**PCDH17, Protocadherin-17, Homo sapiens [O14917]**

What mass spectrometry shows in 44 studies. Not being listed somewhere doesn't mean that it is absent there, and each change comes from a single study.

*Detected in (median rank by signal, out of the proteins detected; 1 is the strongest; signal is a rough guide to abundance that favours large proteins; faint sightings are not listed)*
- SEM cells  rank 280 of 8100 (1 study)
- cerebrospinal fluid  rank 530 of 1100 (10 studies, middle half 440 to 680)
- iPSC-derived cortical neurons  rank 1300 of 5500 (2 studies, 1100 to 1400)
- cortical organoids  rank 2100 of 6100 (1 study)
- decidua  rank 1200 of 1900 (1 study)
- glioma stem cells  rank 3000 of 8500 (2 studies, 2300 to 3700)
- GSC456 glioblastoma stem cells  rank 2700 of 7000 (1 study)
- heart left ventricle  rank 1700 of 2500 (1 study)
- motor cortex  rank 1900 of 3000 (1 study)
- A673 cells  rank 2800 of 6300 (1 study)
- iPSC-derived neural cells  rank 3300 of 8300 (1 study)
- Ewing sarcoma cells  rank 3200 of 7300 (1 study)
- KM12L4a cells  rank 3000 of 5600 (1 study)
- prefrontal cortex  rank 3900 of 8500 (1 study)
- induced neurons  rank 4300 of 8000 (2 studies)
- CA1 region of hippocampus  rank 3600 of 5300 (1 study)
- brain  rank 4300 of 6300 (1 study)
- white matter  rank 4700 of 6900 (1 study)
- iPSC-derived dopaminergic neurons  rank 5600 of 8800 (1 study)
- Huh7 cells  rank 6400 of 10000 (2 studies, 6400 to 6500)
- 1321N1 cells  rank 7500 of 11000 (1 study)

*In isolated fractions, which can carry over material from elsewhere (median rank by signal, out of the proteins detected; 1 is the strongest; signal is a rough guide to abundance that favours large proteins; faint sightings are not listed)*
- cerebral cortex, microvessels  rank 490 of 6100 (1 study)
- cerebrospinal fluid, bead-enriched fraction  rank 370 of 1500 (1 study)

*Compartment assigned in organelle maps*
- plasma membrane  iNeurons

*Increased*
- cortical organoids (IDMA medium) vs undifferentiated iPSCs — 10-week cortical organoids differentiated from human induced pluripotent stem cells vs human induced pluripotent stem cells (UCLiOO017-A-1 line) — quantified only in IDMA organoid (n=3)
- cortical organoids (BrainPhys medium) vs undifferentiated iPSCs — 10-week cortical organoids differentiated from human induced pluripotent stem cells vs human induced pluripotent stem cells (UCLiOO017-A-1 line) — quantified only in BrainPhys organoid (n=3)
- 14 days of differentiation (PBS) vs undifferentiated — human neural stem cells differentiated in culture for 14 days vs human neural stem cells in culture — 3.7× (n=3)
- 5 µM FRB56 vs untreated — patient-derived GNS166 glioma stem cells cultured as adherent neural stem cell cultures — 1.6× (n=4)
- LYSET knockout vs wild type — lysosomes purified from human HEK293T cells — 3.5× (n=3)
- 10 mM FAC vs untreated — human Huh7 hepatoma cells — 1.5× (n=4)
- day 6 vs day 0 of neuronal differentiation — H9 human embryonic stem cells differentiating into induced neurons by NGN2 induction — 2.2× (n=2)
- day 8 vs day 0 of neuronal differentiation — H9 human embryonic stem cells differentiating into induced neurons by NGN2 induction — 2.4× (n=2)
- day 10 vs day 0 of neuronal differentiation — H9 human embryonic stem cells differentiating into induced neurons by NGN2 induction — 3.7× (n=2)
- day 12 vs day 0 of neuronal differentiation — H9 human embryonic stem cells differentiating into induced neurons by NGN2 induction — 3.6× (n=2)
- day 7 of neuronal induction vs undifferentiated iPSCs — human iPSC-derived cells carrying doxycycline-inducible NGN2, cultured feeder-free — quantified only in Day 7 neurons (n=3)
- day 14 of neuronal induction vs undifferentiated iPSCs — human iPSC-derived cells carrying doxycycline-inducible NGN2, cultured feeder-free — quantified only in Day 14 neurons (n=3)
- day 15 of differentiation vs day 0, wild type — human LUHMES cells differentiated towards neurons in culture — quantified only in WT day 15 (n=3)
- tamoxifen-resistant (TAMR) vs parental, both serum-starved and unstimulated — human MCF7 breast cancer cells — quantified only in TAMR 0 min (n=3)

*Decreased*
- development group (neonates and infants) vs children and adults — brain microvessels isolated from post-mortem human cortex — 110× (n=10)
- fragile X syndrome vs control — neurons differentiated from human pluripotent stem cells — 1.6× (n=4)

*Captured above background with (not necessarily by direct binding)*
- nanoparticle set A enrichment vs no nanoparticles — human cerebrospinal fluid peptides in the flow-through of mixed-mode anion exchange glycopeptide enrichment — 11× (n=2)
- nanoparticle set B enrichment vs no nanoparticles — human cerebrospinal fluid peptides in the flow-through of mixed-mode anion exchange glycopeptide enrichment — 27× (n=2)
- biotinylated glycoproteins vs non-biotinylated background, parental cells — cell surface of human 293T cells — 130× (n=4)

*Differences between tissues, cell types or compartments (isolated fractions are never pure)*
- extracellular vesicles vs input CSF — Homo sapiens cerebrospinal fluid — quantified only in input CSF (n=2, technical repeats)